Title: Danio rerio Chaperone Ric-8A (ric8a) [Q642H7]

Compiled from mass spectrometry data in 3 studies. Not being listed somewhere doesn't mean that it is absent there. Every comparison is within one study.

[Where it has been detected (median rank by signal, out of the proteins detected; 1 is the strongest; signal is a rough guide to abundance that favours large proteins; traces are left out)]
• eye: no. 1300 of 2700 (1 study)
• PAC2 cells: no. 3800 of 6400 (1 study)
• embryo: no. 5100 of 7700 (1 study)